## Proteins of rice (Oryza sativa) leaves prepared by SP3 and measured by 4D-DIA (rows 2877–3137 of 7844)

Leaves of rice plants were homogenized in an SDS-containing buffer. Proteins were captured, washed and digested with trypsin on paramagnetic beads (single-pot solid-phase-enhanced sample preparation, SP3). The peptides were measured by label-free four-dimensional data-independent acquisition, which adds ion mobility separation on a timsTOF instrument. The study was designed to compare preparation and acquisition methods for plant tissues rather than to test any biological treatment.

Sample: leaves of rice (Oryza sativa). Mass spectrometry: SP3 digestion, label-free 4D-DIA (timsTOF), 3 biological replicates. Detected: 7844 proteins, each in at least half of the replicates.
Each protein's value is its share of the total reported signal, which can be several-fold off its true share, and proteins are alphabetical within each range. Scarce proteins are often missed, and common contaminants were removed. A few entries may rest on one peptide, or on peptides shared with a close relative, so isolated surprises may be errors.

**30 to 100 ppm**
  4CL4 – 4-coumarate--CoA ligase 4 [Q67W82]
  A0PIY6 – RVDE1
  ASA1 – Anthranilate synthase alpha subunit 1, chloroplastic [Q94GF1]
  B1045F02.46 – Ulp1 protease-like protein [Q5ZB41]
  B1130E07.18-1 – Uncharacterized protein [B9G586]
  B1157F09.14 – ABC transporter C family member 13 [A0A0P0V2D5]
  B1172G12.17-1 – DUF985 domain-containing protein [Q69K63]
  B1370C05.10-1 – Amino acid transport protein [B9F1N2]
  B7EQP9 – Amine oxidase
  CBP20 – Nuclear cap-binding protein subunit 2 [Q84L14]
  Cht1 – Chitinase 1 [Q42993]
  CIN2 – Beta-fructofuranosidase, insoluble isoenzyme 2 [Q0JDC5]
  CLPD1/CLPD2 – Chaperone protein ClpD1, chloroplastic [Q6H795]
  CSLD2 – Cellulose synthase-like protein D2 [Q9LHZ7]
  CUL1 – Cullin-1 [Q5ZC88]
  CYP701A9 – Ent-kaurene oxidase-like 5 [Q5Z5S6]
  D2HGDH – Probable D-2-hydroxyglutarate dehydrogenase, mitochondrial [Q7XI14]
  DAO – 2-oxoglutarate-dependent dioxygenase DAO [Q7XKU5]
  EGY2 – Probable zinc metalloprotease EGY2, chloroplastic [Q0JQS5]
  ERG3 – Elicitor-responsive protein 3 [Q0JBH9]
  HAK7 – Potassium transporter 7 [Q8H3P9]
  HXK4 – Hexokinase-4, chloroplastic [Q6Z398]
  IPP – Soluble inorganic pyrophosphatase [Q0DYB1]
  ITPK6 – Inositol-tetrakisphosphate 1-kinase 6 [Q0J0B2]
  LOC_Os03g23909 – Os03g0355200 protein [Q10LA2]
  LOC_Os03g26960 – Expressed protein [Q10KF1]
  LOC_Os11g07770 – Dirigent protein [A3C979]
  LOC_Os12g16350 – 3-hydroxyisobutyryl-CoA hydrolase [Q2QUG2]
  LOC_Os12g18900 – cysteine desulfurase [Q2QTQ1]
  MPK5 – Mitogen-activated protein kinase 5 [Q10N20]
  MSBP2 – Membrane steroid-binding protein 2 [Q9FVZ9]
  nad5 – NADH-ubiquinone oxidoreductase chain 5 [Q8HCR3]
  OJ000315_02.17 – OJ000315_02.17 protein [A0A0P0W9U8]
  OJ1113_E01.105-1 – Early nodulin 8 [A0A0P0X857]
  OJ1125_C01.13-1 – NADPH-dependent reductase [A0A0P0XJ07]
  OJ1134_H03.5-2 – Erwinia chrysanthemi IndA protein homolog-like [A0A0P0XHD2]
  OJ1136_F08.109 – Anthranilate phosphoribosyltransferase [A3BJS9]
  OJ1349_D05.113 – Cytochrome P450 [A0A0N7KPA2]
  OJ1596_C06.19 – Cyt-P450 monooxygenase [A3BZD6]
  OJ1729_E01.16 – Phytocyanin [A0A0P0X7M9]
  OJ1754_E06.1 – Cinnamoyl-CoA reductase [A0A0P0W4P1]
  Os01g0101200 – Os01g0101200 protein [A0A8J8Y7T0]
  Os01g0111200 – Os01g0111200 protein [A0A0N7KC73]
  Os01g0125900 – Os01g0125900 protein [A0A0P0UY07]
  Os01g0127300 – Os01g0127300 protein [A0A0P0UXH2]
  Os01g0197200 – DEAD-box ATP-dependent RNA helicase 20 [Q5QMN3]
  Os01g0284700 – Peptidyl-prolyl cis-trans isomerase [A0A0P0V1A9]
  Os01g0323000 – Os01g0323000 protein [A0A0P0V287]
  Os01g0331900 – Golgi apparatus membrane protein TVP23 [A0A0P0V210]
  Os01g0367900 – Probable chromatin-remodeling complex ATPase chain [Q7G8Y3]
  Os01g0622300 – Uroporphyrinogen decarboxylase 1, chloroplastic [Q9AXB0]
  Os01g0645900 – Os01g0645900 protein [A0A8J8Y7K9]
  Os01g0737800 – Protein farnesyltransferase subunit beta [A0A0P0V7Y8]
  Os01g0740650 – Os01g0740650 protein [A0A0P0V7Z3]
  Os01g0763600 – glycerophosphodiester phosphodiesterase [A0A8J8XVW3]
  Os01g0777000 – Conserved oligomeric Golgi complex subunit 1 [A0A0P0V8W3]
  Os01g0788400 – Pectinesterase [A0A0P0V939]
  Os01g0867800 – Os01g0867800 protein [A0A0P0VAZ5]
  Os01g0871500 – Os01g0871500 protein [A0A5S6RAJ7]
  Os01g0883900 – Os01g0883900 protein [A0A0P0VBF6]
  Os01g0915800 – peptidylprolyl isomerase [A0A0P0VC02]
  Os01g0937200 – Os01g0937200 protein [A0A0P0VCQ5]
  Os01g0938200 – Os01g0938200 protein [A0A8J8XEJ0]
  Os01g0974000 – ABC-type transport system-like [A0A8J8XFR2]
  Os02g0100700 – Os02g0100700 protein [B9F1M9]
  Os02g0113800 – Os02g0113800 protein [A3A2E0]
  Os02g0114400 – Os02g0114400 protein [Q6Z7C0]
  Os02g0245000 – Os02g0245000 protein [A0A0P0VGY6]
  Os02g0273000 – Uridine kinase [B9F4Y2]
  Os02g0307000 – Guanylate binding protein [Q0E1T3]
  Os02g0437800 – Os02g0437800 protein [A0A0P0VIH2]
  Os02g0473200 – Os02g0473200 protein [Q6K6I2]
  Os02g0504500 – Os02g0504500 protein [A3A769]
  Os02g0582400 – Os02g0582400 protein [A0A0P0VKX6]
  Os02g0596000 – Os02g0596000 protein [A0A0P0VL67]
  Os02g0697600 – 26S proteosome regulatory subunit-like [A3AAD9]
  Os02g0761200 – Armadillo/beta-catenin repeat protein-like [A3ABL3]
  Os02g0818000 – Os02g0818000 protein [A3ACQ1]
  Os03g0109700 – Os03g0109700 protein [B9FAD5]
  Os03g0117300 – Beta-glucanase [A0A8J8YRS6]
  Os03g0126000 – Os03g0126000 protein [Q0DVK2]
  Os03g0255100 – Beta-galactosidase 6 [Q10NX8]
  Os03g0277600 – Os03g0277600 protein [A0A8J8XFQ8]
  Os03g0352300 – Nucleolar protein 56 [A0A8J8YNT3]
  Os03g0368900 – Peroxidase [A0A5S6RBX0]
  Os03g0376800 – Nucleic acid binding protein [Q0DRK2]
  Os03g0376900 – Os03g0376900 protein [B9F8P0]
  Os03g0413400 – Hexosyltransferase [A0A0P0VYS1]
  Os03g0618300 – Os03g0618300 protein [Q0DQA5]
  Os03g0683700 – Os03g0683700 protein [Q0DPL1]
  Os03g0804300 – S-acyltransferase [A0A0P0W4Q6]
  Os03g0824400 – Dolichol-phosphate mannosyltransferase subunit 1 [B9F721]
  Os04g0308600 – OSJNBa0024J22.16 protein [Q0JE95]
  Os04g0423400 – OSJNBb0088C09.10 protein [A0A0N7KJ23]
  Os04g0481100 – galactinol--sucrose galactosyltransferase [B9FFR9]
  Os04g0481200 – Os04g0481200 protein [A0A0P0WBG8]
  Os04g0533000 – DEAD-box ATP-dependent RNA helicase 6 [Q7XMK8]
  Os04g0542900 – Os04g0542900 protein [A0A0P0WCZ7]
  Os04g0630600 – Os04g0630600 protein [A0A0P0WF45]
  Os04g0685600 – Exocyst subunit Exo70 family protein [A0A0N7KJY7]
  Os05g0117600 – E3 UFM1-protein ligase 1 homolog [B9FM64]
  Os05g0127200 – Phosphoinositide phospholipase C [A0A0P0WHG1]
  Os05g0150300 – ATPase [B9FMH3]
  Os05g0162200 – Os05g0162200 protein [A0A0P0WIK5]
  Os05g0176500 – Os05g0176500 protein [Q0DKB9]
  Os05g0218400 – non-specific serine/threonine protein kinase [A0A0N7KKC7]
  Os05g0391200 – Os05g0391200 protein [A0A8I3B0V1]
  Os05g0391500 – Os05g0391500 protein [A0A0P0WM11]
  Os05g0405600 – Os05g0405600 protein [A0A0P0WM73]
  Os05g0419100 – PHD finger protein ALFIN-LIKE 5 [Q60DW3]
  Os05g0543300 – Os05g0543300 protein [Q0DGA6]
  Os06g0111500 – 6-phosphogluconate dehydrogenase, decarboxylating [A0A0N7KLE5]
  Os06g0115100 – Os06g0115100 protein [A3B7R5]
  Os06g0140100 – Leucine carboxyl methyltransferase 1 homolog [A0A0N7KLI0]
  Os06g0142700 – Cytochrome c oxidase subunit Vb [A3B8A7]
  Os06g0149700 – Cysteine synthase [A3B8F2]
  Os06g0153400 – Os06g0153400 protein [A0A0P0WT04]
  Os06g0168600 – Ribonucleoside-diphosphate reductase [A0A0P0WTF8]
  Os06g0210200 – N-acyl-aliphatic-L-amino acid amidohydrolase [A0A0P0WUE9]
  Os06g0289900 – Glycosyltransferase [A3CA23]
  Os06g0300300 – Vesicle transport protein [B9FSV9]
  Os06g0320100 – CDK5 activator-binding protein-like [B9FSZ7]
  Os06g0617800 – Ribose-phosphate pyrophosphokinase 2, chloroplastic [Q69XQ6]
  Os06g0665900 – Thioredoxin O, mitochondrial [Q655X0]
  Os06g0678800 – Os06g0678800 protein [A0A0P0X0B7]
  Os06g0725100 – GDSL-lipase-like [Q0D9E0]
  Os07g0295800 – Os07g0295800 protein [A0A0P0X4T3]
  Os07g0419200 – Os07g0419200 protein [Q7F268]
  Os07g0533300 – Os07g0533300 protein [A0A0P0X779]
  Os07g0555200 – Eukaryotic translation initiation factor 4G [B9FXV5]
  Os07g0556300 – Os07g0556300 protein [A3A6K5]
  Os07g0577300 – Os07g0577300 protein [A0A0P0X844]
  Os07g0607800 – Acidic leucine-rich nuclear phosphoprotein 32-related protein 1 [Q6YSF3]
  Os07g0674100 – UDP-glucuronate decarboxylase [Q0D3P7]
  Os07g0674400 – Os07g0674400 protein [Q0D3P4]
  Os08g0109300 – Probable adenylate kinase 2, chloroplastic [Q6ZC69]
  Os08g0117200 – Small ribosomal subunit protein uS15z [Q69UI2]
  Os08g0299000 – Os08g0299000 protein [A0A8J8YB24]
  Os08g0390200 – Os08g0390200 protein [A3BSS6]
  Os08g0530200 – Os08g0530200 protein [Q6ZIA1]
  Os09g0365900 – L-ascorbate oxidase [A0A0P0XMD7]
  Os09g0407900 – Os09g0407900 protein [A0A0P0XLM2]
  Os09g0462200 – Os09g0462200 protein [Q0J151]
  Os09g0536700 – Os09g0536700 protein [B7EKL1]
  Os09g0543100 – Phospholipase D [A0A0P0XR52]
  Os09g0553900 – Os09g0553900 protein [A0A0P0XR80]
  Os09g0572400 – ATP-binding cassette transporter [Q0IZF4]
  Os09g0572900 – Os09g0572900 protein [Q5Z485]
  Os10g0135200 – Os10g0135200 protein [B9G7E8]
  Os10g0147900 – Os10g0147900 protein [Q0IYY8]
  Os10g0178500 – Glycosyltransferase [A0A0P0XSM5]
  Os10g0412100 – Os10g0412100 protein [Q0IXR4]
  Os10g0443200 – Os10g0443200 protein [A0A8J8Y745]
  Os10g0498500 – Os10g0498500 protein [A0A0P0XWE4]
  Os10g0529500 – Glutathione S-transferase [A3C6P7]
  Os10g0552900 – 3-hydroxyisobutyryl-CoA hydrolase [A0A8J8Y805]
  Os10g0573900 – 60S ribosomal export protein NMD3 [Q0IVF5]
  Os10g0580200 – ADP-ribosylation factor [A3C7P6]
  Os11g0217300 – Os11g0217300 protein [A0A8J8Y2V0]
  Os11g0673100 – Os11g0673100 protein [B9FSM5]
  Os12g0177500 – Os12g0177500 protein [Q0IPP5]
  Os12g0285500 – Probable Ufm1-specific protease [Q0INW1]
  Os12g0432600 – RING-type E3 ubiquitin transferase [Q0INL5]
  Os12g0485800 – Os12g0485800 protein [A3CHD9]
  Os12g0502400 – O-phosphoserine phosphohydrolase [B9GDA6]
  Os12g0502500 – Os12g0502500 protein [Q0IN66]
  Os12g0538300 – Conserved oligomeric Golgi complex subunit 8 [A0A8J8YS97]
  Os12g0555500 – Os12g0555500 protein [B9GDP9]
  Os12g0573200 – Os12g0573200 protein [A3CIN8]
  Os12g0596800 – Os12g0596800 protein [Q0IM58]
  Os12g0630500 – Os12g0630500 protein [Q0ILQ9]
  OSJNBa0003O19.1 – AT-hook motif nuclear-localized protein [H2KX97]
  OSJNBa0004G03.20 – Os03g0605300 protein [A3AK96]
  OSJNBa0004L11.18 – Eukaryotic peptide chain release factor subunit 1-3 (ERF1-3) [A3ALU6]
  OSJNBa0028F23.5 – Alcohol dehydrogenase [Q6ATR7]
  OSJNBa0029C15.3 – Cytochrome P450 protein [A0A0P0XVI2]
  OSJNBa0057L21.1 – Os10g0567800 protein [A3C7G2]
  OSJNBa0085K21.52 – 4-hydroxyphenylpyruvate dioxygenase [Q6H4V1]
  OSJNBb0012E24.4 – OSJNBb0012E24.4 protein [Q7XSP0]
  OSJNBb0093E13.1 – Os03g0784400 protein [B9F6B9]
  OsJ_00497 – Uncharacterized protein [B9ET10]
  OsJ_01113 – 5'-nucleotidase domain-containing protein 4 [B9EUP7]
  OsJ_01236 – Rab proteins geranylgeranyltransferase component [B9EV51]
  OsJ_01560 – Coenzyme Q-binding protein COQ10 START domain-containing protein [B9EW58]
  OsJ_01863 – SCP domain-containing protein [B9EWW2]
  OsJ_02226 – Zinc protease PQQL-like [B9EXJ5]
  OsJ_02298 – EF-hand domain-containing protein [A2ZUL3]
  OsJ_03050 – Protein-lysine N-methyltransferase OsJ_03050 [B9EYN9]
  OsJ_03660 – RRM domain-containing protein [A2ZYE1]
  OsJ_04120 – Nucleoporin NSP1-like C-terminal domain-containing protein [B9EUR8]
  OsJ_04591 – Uncharacterized protein [A3A121]
  OsJ_05488 – BEACH domain-containing protein B [B9F362]
  OsJ_06316 – Uncharacterized protein [B9F537]
  OsJ_06610 – Conserved oligomeric Golgi complex subunit 4 [A3A6I1]
  OsJ_08134 – Trafficking protein particle complex subunit 11 [A3AAP1]
  OsJ_08339 – AD domain-containing protein [B9F2Y1]
  OsJ_08390 – Uncharacterized protein [A3ABD6]
  OsJ_09133 – Folylpolyglutamate synthase [B9FAE3]
  OsJ_09454 – FAD-binding domain-containing protein [A3AE87]
  OsJ_09874 – Suppressor of forked domain-containing protein [B9F648]
  OsJ_11229 – Guanine nucleotide exchange factor SPIKE 1 [B9F8Y9]
  OsJ_12315 – 1-phosphatidylinositol 4-kinase [B9FB57]
  OsJ_12822 – Reticulon-like protein [A3ANA8]
  OsJ_13254 – Polygalacturonase [A0A8J8XDH9]
  OsJ_15611 – Vacuolar iron transporter [A3AVY6]
  OsJ_16390 – OSJNBa0033G05.14 protein [Q7XTE5]
  OsJ_16520 – TLDc domain-containing protein [A0A8J8YC05]
  OsJ_17111 – DegP2 protease [B9FMF6]
  OsJ_19855 – Haloacid dehalogenase-like hydrolase domain-containing protein Sgpp [A0A8J8YRU8]
  OsJ_21836 – Short chain dehydrogenase/reductase [B9FTZ2]
  OsJ_23097 – Uncharacterized protein [B9FVI2]
  OsJ_24047 – Protein kinase domain-containing protein [A3BJ75]
  OsJ_25303 – dTMP kinase [A0A8J8Y7G5]
  OsJ_25347 – Uncharacterized protein [B9FUI2]
  OsJ_26394 – non-specific serine/threonine protein kinase [B9FZK5]
  OsJ_26819 – Chloride channel protein [A0A8U0WP33]
  OsJ_28540 – Exosome complex component RRP41 homolog [A0A8J8XIX4]
  OsJ_29394 – PDZ domain-containing protein [B9G3M3]
  OsJ_30016 – Reticulon-like protein [B9G4K4]
  OsJ_30024 – HotDog ACOT-type domain-containing protein [A3C0N9]
  OsJ_31399 – Translation initiation factor eIF2B subunit beta [A0A8J8XLD6]
  OsJ_31768 – O-fucosyltransferase family protein [B9G625]
  OsJ_32105 – J domain-containing protein [A3C6C0]
  OsJ_32493 – PH domain-containing protein [B9G718]
  OsJ_32725 – Chalcone-flavonone isomerase family protein [B9G921]
  OsJ_33541 – Protein kinase domain-containing protein [A3CA80]
  OsJ_34736 – AAA+ ATPase domain-containing protein [B9G8Q8]
  OsJ_35000 – Chalcone-flavonone isomerase family protein [A3CEC6]
  OsJ_36325 – MHD domain-containing protein [A0A8J8XGG9]
  OsJ_36525 – PsbP C-terminal domain-containing protein [A3CIH3]
  OsJ_36633 – Mitochondrial import inner membrane translocase subunit Tim21 [B9GDX7]
  OsJ_36857 – Srp40 C-terminal domain-containing protein [A3CJE4]
  OsPCS2 – glutathione gamma-glutamylcysteinyltransferase [A0A1Q2SVY7]
  P0003E08.2-1 – Os01g0663800 protein [B9EYG7]
  P0009G03.19 – Glutathione hydrolase [Q5ZEJ6]
  P0404G11.125-1 – ATP/GTP nucleotide-binding protein [A0A0P0X5N6]
  P0417G05.18 – Receptor-like kinase [Q9LDG0]
  P0492E07.122 – Mitochondrial inner membrane translocating protein-like protein [B9FWS7]
  P0503D09.130 – Os07g0647400 protein [A3BMU7]
  P0504A05.5 – Calcium-transporting ATPase [Q6ETP2]
  P0512H04.9-1 – Os09g0346700 protein [A3BXT3]
  P0515G01.13-1 – Esterase [A0A0P0UZR9]
  P0519E12.122 – Ankyrin-kinase [Q7XI53]
  P0684C02.6-2 – Os01g0793500 protein [A0A8J8YCP2]
  pinA – Bowman-Birk type proteinase inhibitor A [A5HEI2]
  PIP2-4 – Aquaporin PIP2-4 [Q8GRT8]
  PNP1 – Probable polyribonucleotide nucleotidyltransferase 1, chloroplastic [Q69LE7]
  RAF1 – Rubisco accumulation factor 1, chloroplastic [Q7XDY9]
  rps2 – Ribosomal protein S2 [Q8HCP8]
  SAT5 – Probable serine acetyltransferase 5 [Q0DGG8]
  SDH6 – Succinate dehydrogenase subunit 6, mitochondrial [Q6ZCC4]
  SERK2 – LRR receptor kinase SERK2 [Q7XV05]
  SPP1 – Probable sucrose-phosphatase 1 [Q94E75]
  SPS1 – Probable sucrose-phosphate synthase 1 [Q0JGK4]
  SPS5 – Probable sucrose-phosphate synthase 5 [Q53JI9]
  SUT2 – Sucrose transport protein SUT2 [Q0ILJ3]
  UEL-3 – Probable UDP-arabinose 4-epimerase 3 [Q8H0B2]
  UGT88C3 – Malvidin galactosylase UGT88C3 [A3BK75]
  URH2 – Probable uridine nucleosidase 2 [Q652Q8]
  WDL1 – GDSL esterase/lipase WDL1 [Q7XXR3]
  XDH – Xanthine dehydrogenase [Q6AUV1]